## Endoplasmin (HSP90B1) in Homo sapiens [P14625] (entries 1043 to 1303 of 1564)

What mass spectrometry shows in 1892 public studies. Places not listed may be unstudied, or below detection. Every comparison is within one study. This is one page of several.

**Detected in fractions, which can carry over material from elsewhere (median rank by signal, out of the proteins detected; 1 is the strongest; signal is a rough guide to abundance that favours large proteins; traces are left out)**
* Huh7 cells, culture medium [no. 30 of 1400 (1 study)]
* gastric mucus, mucus [no. 25 of 970 (1 study)]
* HEK293T cells, mitochondria [no. 43 of 2800 (3 studies, 28 to 370)]
* ARPE-19 cells, late endosomes [no. 40 of 2400 (1 study)]
* activated naive B cells, organelles [no. 18 of 470 (1 study)]
* BLaER1 cells, chromatin [no. 58 of 4800 (1 study)]
* MHCC97L cells, extracellular vesicles [no. 32 of 1500 (1 study)]
* N/TERT keratinocytes, cell surface [no. 45 of 2800 (1 study)]
* HUVEC, extracellular matrix deposit [no. 36 of 1700 (1 study)]
* SH-SY5Y cells, cell surface [no. 42 of 2300 (1 study)]
* MHCCLM3 cells, extracellular vesicles [no. 35 of 1500 (1 study)]
* T-47D cells, extracellular vesicles [no. 24 of 690 (1 study)]
* LNCaP cells, extracellular vesicles [no. 57 of 3800 (1 study)]
* HCT116 cells, membranes [no. 52 of 3100 (2 studies, 15 to 89)]
* NLF cells, plasma membrane [no. 62 of 4300 (1 study)]
* T47D cells, mitochondria [no. 44 of 2100 (1 study)]
* virions (Zaire ebolavirus with Homo sapiens) [no. 56 of 3300 (1 study)]
* PLB-985 cells, extracellular vesicles [no. 38 of 1500 (1 study)]
* KG-1a cells, SMA-resistant membranes [no. 51 of 2700 (1 study)]
* cancer-associated fibroblasts, culture medium [no. 65 of 4100 (1 study)]
* ARH-77 cells, cell surface [no. 51 of 2500 (1 study)]
* skin, amyloid fibril extract [no. 45 of 1900 (1 study)]
* NCI-H2081 cells, culture medium [no. 40 of 1400 (1 study)]
* pancreatic ductal adenocarcinoma cells, secretome [no. 60 of 3100 (1 study)]
* RS4;11 cells, cell surface [no. 56 of 2600 (1 study)]
* myoblasts, membranes [no. 60 of 3000 (1 study)]
* PLB-985 cells, extracellular vesicles (Homo sapiens with Aspergillus fumigatus) [no. 43 of 1500 (1 study)]
* T128 cells, cell surface [no. 58 of 2800 (1 study)]
* KM12L4a cells, culture medium [no. 59 of 2700 (1 study)]
* trophectoderm stem cells, extracellular vesicles [no. 55 of 2300 (1 study)]
* THP-1 macrophages, lipid droplets [no. 46 of 1600 (1 study)]
* HEK293 cells, nucleoplasm [no. 71 of 3700 (2 studies, 18 to 120)]
* HEK293T cells, FUS droplets [no. 57 of 2400 (1 study)]
* vascular smooth muscle cells, extracellular vesicles [no. 56 of 2300 (2 studies, 28 to 85)]
* omentum, extracellular matrix [no. 32 of 730 (1 study)]
* SH-SY5Y cells, mitochondria [no. 65 of 3000 (1 study)]
* virions (Human betaherpesvirus 5 with Homo sapiens) [no. 58 of 2300 (2 studies, 42 to 73)]
* HEK293T cells, extracellular vesicles [no. 70 of 3400 (2 studies, 50 to 91)]
* hippocampus, lysis buffer extract [no. 81 of 4300 (1 study)]
* MIA PaCa-2 cells, soluble fraction [no. 55 of 2000 (1 study)]
* MCF-12F cells, mitochondria [no. 58 of 2100 (1 study)]
* MDA-MB-231 cells, cell surface [no. 27 of 450 (1 study)]
* lung, soluble fraction [no. 61 of 2300 (1 study)]
* SEM cells, cell surface [no. 63 of 2400 (1 study)]
* HEK293T cells, culture medium [no. 52 of 1600 (1 study)]
* N/TERT keratinocytes, culture medium [no. 36 of 740 (1 study)]
* ARPE-19 cells, early endosomes [no. 68 of 2600 (1 study)]
* SW1573 cells, culture medium [no. 42 of 970 (1 study)]
* MCF-7 cells, extracellular vesicles [no. 61 of 2000 (4 studies, 36 to 550)]
* iPSC-derived astrocytes, extracellular vesicles (Homo sapiens with JC polyomavirus) [no. 83 of 3600 (1 study)]
* HBEC3-KT cells, culture medium [no. 30 of 460 (1 study)]
* Caco-2 cells, culture medium [no. 63 of 2000 (1 study)]
* aortic valve, extracellular vesicles [no. 43 of 900 (1 study)]
* HUVEC, culture medium [no. 80 of 3100 (1 study)]
* colorectal cancer cell lines, culture medium [no. 92 of 4100 (1 study)]
* 3D bone model, culture medium [no. 69 of 2300 (1 study)]
* liver, mitochondria [no. 32 of 480 (1 study)]
* H69AR cells, membranes [no. 42 of 830 (1 study)]
* CD4+ T cells, cell surface [no. 30 of 420 (1 study)]
* BxPC-3 cells, culture medium [no. 75 of 2600 (1 study)]
* JEG-3 cells, extracellular vesicles [no. 60 of 1600 (1 study)]
* endometrial tumor, extracellular vesicles [no. 45 of 900 (1 study)]
* fetal cortex cerebroids, cellular CHAPS-soluble fraction [no. 80 of 2700 (1 study)]
* IMR-90 cells, soluble fraction [no. 130 of 7100 (1 study)]
* BEL-1 cells, cell surface [no. 75 of 2300 (1 study)]
* A549 cells, early endosomes (Homo sapiens with Influenza A virus) [no. 140 of 7400 (1 study)]
* amniotic epithelial cells, culture medium [no. 48 of 890 (1 study)]
* JEG-3 cells, extracellular vesicles (Homo sapiens with Zika virus) [no. 66 of 1600 (1 study)]
* MRC-5 cells, membranes [no. 70 of 1800 (2 studies, 14 to 130)]
* HEK293 cells, cytosol [no. 77 of 2200 (2 studies, 65 to 89)]
* HEK293F cells, cytosol [no. 89 of 2900 (1 study)]
* brain microvessels, microvessels [no. 67 of 1600 (1 study)]
* pancreatic stellate cells, culture medium [no. 78 of 2100 (1 study)]
* 16HBE14o- cells, extracellular vesicles [no. 59 of 1200 (1 study)]
* MCF7 cells, nucleus [no. 56 of 980 (1 study)]
* HIPEC cells, extracellular vesicles [no. 85 of 2200 (1 study)]
* amniotic mesenchymal stem cells, culture medium [no. 56 of 970 (1 study)]
* brain microvascular endothelial cells, culture medium [no. 74 of 1700 (1 study)]
* fibroblasts, cytosol (Homo sapiens with Murine respirovirus) [no. 140 of 5900 (1 study)]
* HPDE H6c7 cells, culture medium [no. 41 of 510 (1 study)]
* bronchial epithelial cells, mucus [no. 120 of 4000 (1 study)]
* lung cancer cell lines, culture medium [no. 120 of 4100 (1 study)]
* carotid atherosclerotic plaque, extracellular vesicles [no. 59 of 980 (2 studies, 50 to 68)]
* spinal cord, synaptoneurosomes [no. 140 of 5500 (1 study)]
* THP-1 cells, culture medium [no. 84 of 2000 (1 study)]
* fibroblasts, cytosol [no. 150 of 6100 (1 study)]
* HL-60 cells, SMA-resistant membranes [no. 71 of 1400 (1 study)]
* breast, extracellular matrix [no. 45 of 540 (1 study)]
* aorta, anion exchange early peak [no. 67 of 1200 (1 study)]
* pancreatic cancer cell lines, culture medium [no. 110 of 2900 (2 studies)]
* brain microvascular endothelial cells, extracellular vesicles [no. 92 of 2200 (2 studies, 61 to 120)]
* HCC4011 cells, culture medium [no. 58 of 850 (1 study)]
* breast cancer bone metastatic cells, Dact1 condensates [no. 66 of 1100 (1 study)]
* pancreatic cancer cell lines, nucleus [no. 110 of 2800 (1 study)]
* fetal cortex cerebroids, soluble ECM fraction [no. 110 of 2800 (1 study)]
* liver, RIPA-soluble fraction [no. 100 of 2200 (1 study)]
* SUM159PT cells, lipid droplets [no. 53 of 620 (1 study)]
* HT-1197 cells, amyloid fraction [no. 82 of 1500 (1 study)]
* H1650 cells, culture medium [no. 58 of 730 (1 study)]
* myotubes, culture medium [no. 110 of 2500 (1 study)]
* 786-O cells, extracellular vesicles [no. 57 of 690 (1 study)]
* HIPEC cells, extracellular vesicles (Homo sapiens with Human betaherpesvirus 5) [no. 100 of 2300 (1 study)]
* PNT2 cells, membranes [no. 120 of 3000 (1 study)]
* MDA-MB-231 cells, mitochondria [no. 100 of 2100 (1 study)]
* cerebral cortex, synaptoneurosomes [no. 160 of 5400 (1 study)]
* primary NK cells, extracellular vesicles [no. 93 of 1700 (1 study)]
* stem cells from human exfoliated deciduous teeth, culture medium [no. 100 of 2100 (1 study)]
* H1299 cells, extracellular vesicles [no. 58 of 640 (1 study)]
* skin, cellular extract [no. 88 of 1500 (1 study)]
* iPSC-derived astrocytes, extracellular vesicles [no. 140 of 3600 (1 study)]
* dental pulp stem cells, culture medium [no. 110 of 2300 (1 study)]
* dermal fibroblasts, microfibrils [no. 38 of 270 (1 study)]
* breast cancer cell lines, culture medium [no. 89 of 1500 (1 study)]
* REH cells, cell surface [no. 110 of 2300 (1 study)]
* WI-26 fibroblasts, culture medium [no. 110 of 2000 (1 study)]
* cerebral cortex, microvessels [no. 190 of 6100 (1 study)]
* lung fibroblasts, extracellular matrix [no. 70 of 850 (1 study)]
* SUIT-2 cells, culture medium [no. 100 of 1900 (1 study)]
* naive pluripotent stem cells, chromatin [no. 180 of 5600 (1 study)]
* BT-549 cells, extracellular vesicles [no. 26 of 110 (1 study)]
* aorta, anion exchange late peak [no. 85 of 1200 (1 study)]
* MOLM-14 cells, extracellular vesicles [no. 130 of 2800 (1 study)]
* adipocytes, extracellular vesicles [no. 76 of 920 (1 study)]
* circulating angiogenic cells, culture medium [no. 84 of 1100 (1 study)]
* HCT116 cells, culture medium [no. 120 of 2500 (1 study)]
* adipocytes, culture medium [no. 100 of 1600 (1 study)]
* KU812 cells, RNA-binding proteome [no. 95 of 1400 (1 study)]
* RT4 cells, amyloid fraction [no. 92 of 1300 (1 study)]
* A549 cells, late endosomes (Homo sapiens with Influenza A virus) [no. 220 of 7200 (1 study)]
* KOPN-8 cells, cell surface [no. 120 of 2100 (1 study)]
* HF-TERT fibroblasts, cell surface (Homo sapiens with human cytomegalovirus) [no. 110 of 1700 (1 study)]
* keratinocytes, culture medium [no. 98 of 1400 (2 studies, 32 to 160)]
* placental mesenchymal stromal cells, extracellular vesicles [no. 78 of 880 (1 study)]
* T cells, extracellular vesicles [no. 63 of 560 (1 study)]
* OVCAR-8 cells, cell surface [no. 97 of 1300 (1 study)]
* HCT116 cells, nucleus [no. 150 of 3100 (4 studies, 24 to 550)]
* retina, RIPA buffer extract [no. 180 of 4600 (1 study)]
* vascular smooth muscle cells, extracellular matrix [no. 60 of 480 (1 study)]
* substantia nigra pars compacta, neuromelanin granules [no. 95 of 1200 (1 study)]
* MCF10A cells, extracellular vesicles [no. 76 of 740 (2 studies, 22 to 130)]
* SK-BR-3 cells, membranes [no. 140 of 2500 (1 study)]
* bronchoalveolar lavage fluid, depleted of abundant proteins [no. 120 of 1700 (1 study)]
* nasal epithelial cells, mucus [no. 180 of 4000 (1 study)]
* placenta, extracellular matrix [no. 94 of 1100 (1 study)]
* HD-MB03 cells, nucleus [no. 140 of 2200 (1 study)]
* dermal fibroblasts, culture medium [no. 110 of 1500 (2 studies, 100 to 120)]
* HCT116 cells, mitochondria [no. 130 of 1900 (2 studies, 85 to 170)]
* MDA-MB-231 cells, culture medium [no. 140 of 2300 (4 studies, 80 to 210)]
* angular gyrus, Sarkosyl-soluble fraction [no. 190 of 4000 (1 study)]
* RPE1 cells, DNA-protein cross-links [no. 140 of 2200 (1 study)]
* hemodialysis filter membrane eluate, eluate [no. 98 of 1000 (1 study)]
* middle frontal gyrus, membranes [no. 120 of 1700 (1 study)]
* H1703 cells, culture medium [no. 100 of 1100 (1 study)]
* A549 cells, culture medium [no. 160 of 2900 (2 studies, 130 to 200)]
* substantia nigra, neuromelanin granules [no. 130 of 1800 (1 study)]
* platelets, secretome [no. 130 of 1900 (1 study)]
* bone marrow mesenchymal stem cells, culture medium [no. 86 of 760 (2 studies, 54 to 120)]
* H1299 cells, nuclear inclusions [no. 180 of 3300 (1 study)]
* aorta, heparin cation exchange peak [no. 140 of 1900 (1 study)]
* HEK293 cells, nucleus [no. 110 of 1200 (1 study)]
* NCI-H358 cells in decellularized lung scaffold, extracellular matrix extract (Homo sapiens with Rattus norvegicus) [no. 170 of 3000 (1 study)]
* apoptotic bodies, extracellular vesicles [no. 150 of 2200 (1 study)]
* bone marrow, extracellular vesicles [no. 99 of 950 (1 study)]
* glioblastoma cells, culture medium [no. 160 of 2300 (2 studies, 120 to 200)]
* HEK293F cells, sucrose cushion pellet [no. 150 of 2000 (1 study)]
* retina, lysis buffer extract [no. 220 of 4400 (1 study)]
* umbilical cord mesenchymal stem cells, extracellular vesicles [no. 37 of 120 (1 study)]
* bronchial epithelial cells, apical secretome [no. 75 of 500 (1 study)]
* frontal cortex, sarkosyl-insoluble fraction [no. 90 of 720 (1 study)]
* ascites, extracellular vesicles [no. 140 of 1600 (2 studies, 92 to 180)]
* MDA-MB-231 cells, extracellular vesicles [no. 140 of 1800 (7 studies, 25 to 400)]
* HCA2 fibroblasts, cytosol [no. 59 of 300 (1 study)]
* fibroblasts, virions (human cytomegalovirus with Homo sapiens) [no. 68 of 400 (1 study)]
* rhabdomyosarcoma cells, membranes [no. 230 of 4500 (1 study)]
* MRC-5 cells, extracellular vesicles [no. 99 of 830 (1 study)]
* BEAS-2B cells, nucleus [no. 210 of 3600 (1 study)]
* A431 cells, culture medium [no. 120 of 1100 (1 study)]
* iPSC-derived motor neurons, synaptosomes [no. 200 of 3300 (1 study)]
* red blood cells, membranes [no. 120 of 1100 (1 study)]
* MDA-MB-231 cells, sheddome supernatant [no. 160 of 2100 (1 study)]
* SU-DHL-5 cells, chromatin [no. 200 of 3400 (1 study)]
* MIA PaCa-2 cells, culture medium [no. 180 of 2600 (2 studies, 170 to 190)]
* mesenchymal stromal cells, extracellular vesicles [no. 170 of 2200 (1 study)]
* H2228 cells, culture medium [no. 130 of 1300 (1 study)]
* platelets, extracellular vesicles [no. 100 of 810 (1 study)]
* MDA-MB-231 cells, exosomes [no. 86 of 530 (1 study)]
* H3255 cells, culture medium [no. 110 of 840 (1 study)]
* OMM2.5 cells, extracellular vesicles [no. 150 of 1600 (1 study)]
* colorectal cancer organoids, culture medium [no. 230 of 3700 (1 study)]
* H522 cells, culture medium [no. 130 of 1300 (1 study)]
* HCT116 cells, extracellular vesicles [no. 96 of 630 (1 study)]
* adipose-derived mesenchymal stromal cells, culture medium [no. 120 of 870 (4 studies, 69 to 170)]
* 1411H cells, culture medium [no. 120 of 990 (1 study)]
* activated naive B cells, cytoplasm [no. 95 of 560 (1 study)]
* iPSC-derived astrocytes, culture medium [no. 230 of 3100 (1 study)]
* hTERT-RPE1 cells, culture medium [no. 94 of 540 (1 study)]
* blood plasma, extracellular vesicles [no. 130 of 930 (6 studies, 76 to 210)]
* U937 cells, culture medium [no. 190 of 2100 (1 study)]
* MIA PaCa-2 cells, membranes [no. 200 of 2300 (1 study)]
* aorta, whole extract [no. 150 of 1200 (1 study)]
* frontal cortex, aggregate-depleted supernatant [no. 170 of 1500 (1 study)]
* U2OS cells, nucleus [no. 240 of 3100 (1 study)]
* salivary pellicle, pellicle [no. 93 of 450 (1 study)]
* HEK293T cells, mitoribosomes [no. 110 of 580 (1 study)]
* HepG2 cells, culture medium [no. 150 of 1100 (1 study)]
* MDA-MB-468 cells, culture medium [no. 230 of 2400 (1 study)]
* neuroblastoma tumoroids, culture medium [no. 160 of 1200 (1 study)]
* MDA-MB-231 cells, cytosol [no. 300 of 4200 (1 study)]
* HEK293F cells, nucleus [no. 340 of 5100 (1 study)]
* fibroblasts, culture medium [no. 150 of 970 (2 studies, 130 to 160)]
* lung microvascular endothelial cells, culture medium [no. 81 of 300 (1 study)]
* MT-2 cells, culture medium (Homo sapiens with human T-lymphotropic virus 1) [no. 140 of 830 (1 study)]
* blood vessel organoids, secretome [no. 110 of 510 (1 study)]
* Huh7 cells, polysomes [no. 160 of 1100 (1 study)]
* brain white matter, myelin [no. 320 of 4600 (1 study)]
* coronary artery endothelial cells, nucleus [no. 160 of 1200 (1 study)]
* liver, S9 fraction [no. 140 of 850 (1 study)]
* PANC-1 cells, culture medium [no. 190 of 1600 (3 studies, 140 to 350)]
* prefrontal cortex, large extracellular vesicles [no. 160 of 1100 (1 study)]
* AsPC-1 cells, culture medium [no. 180 of 1300 (1 study)]
* bone marrow mesenchymal stromal cells, culture medium [no. 220 of 1900 (1 study)]
* MEG-01 cells, secretome [no. 250 of 2300 (1 study)]
* aortic valve, core matrisome extract [no. 140 of 740 (1 study)]
* white matter, extracellular vesicles [no. 300 of 3500 (1 study)]
* cancer-associated myofibroblasts, culture medium [no. 170 of 1000 (1 study)]
* leukocyte- and platelet-rich fibrin, culture medium [no. 160 of 900 (1 study)]
* Jurkat cells, SMA-resistant membranes [no. 200 of 1500 (1 study)]
* Jurkat cells, nucleus [no. 230 of 1900 (1 study)]
* B cells, cell surface (Homo sapiens with Human gammaherpesvirus 4) [no. 110 of 410 (1 study)]
* K562 cells, extracellular vesicles [no. 230 of 1700 (2 studies)]
* seminal plasma, extracellular vesicles [no. 150 of 720 (1 study)]
* MIHA cells, extracellular vesicles [no. 230 of 1800 (1 study)]
* HS-5 cells, culture medium [no. 240 of 1900 (1 study)]
* cardiac progenitor cells, extracellular vesicles [no. 180 of 1100 (1 study)]
* HFFF-TERT fibroblasts, cell surface [no. 240 of 1900 (2 studies, 220 to 260)]
* K562 cells, SMA-resistant membranes [no. 150 of 710 (1 study)]
* mesenchymal stem cells, culture medium [no. 180 of 950 (1 study)]
* Jurkat cells, extracellular vesicles [no. 320 of 3100 (2 studies, 210 to 430)]
* MCF7 cells, cytosol [no. 160 of 810 (1 study)]
* MDS-L cells, nucleus [no. 280 of 2400 (1 study)]
* wound fluid, peptide fraction (<30 kDa filtrate) [no. 170 of 840 (1 study)]
* endothelial cell-pericyte junctions, cell-cell junctions [no. 140 of 630 (1 study)]
* B cells, cell surface [no. 110 of 380 (1 study)]
* blood plasma, depleted of abundant proteins [no. 230 of 1500 (10 studies, middle half 210 to 290)]
* KE-37 cells, centrosomes [no. 330 of 3000 (1 study)]
* CD14+ monocytes, cell surface [no. 130 of 500 (1 study)]
* HCC4006 cells, culture medium [no. 180 of 850 (1 study)]
* liver, RIPA-insoluble fraction [no. 240 of 1600 (1 study)]
* PANC-1 cells, extracellular vesicles [no. 310 of 2500 (1 study)]
* U2OS cells, microtubule-enriched residue [no. 330 of 2800 (1 study)]
* H1975 cells, culture medium [no. 190 of 920 (2 studies, 96 to 290)]
* HaCaT cells, culture medium [no. 220 of 1200 (2 studies, 130 to 310)]
* AGS cells, extracellular vesicles [no. 240 of 1400 (1 study)]
* foreskin fibroblasts, nucleus [no. 430 of 4500 (1 study)]
* THP-1 macrophages, culture medium [no. 200 of 970 (3 studies, 33 to 240)]
* adipose-derived stem cells, culture medium [no. 170 of 700 (1 study)]
* breast adipose tissue, extracellular vesicles [no. 310 of 2300 (1 study)]
* AGS cells, extracellular vesicles (Homo sapiens with Helicobacter pylori) [no. 260 of 1600 (1 study)]
* cerebral organoids, extracellular vesicles [no. 230 of 1300 (1 study)]
* MDA-MB-231 cells, nucleus [no. 450 of 4600 (1 study)]
* dermis, salt-extractable matrix [no. 170 of 640 (1 study)]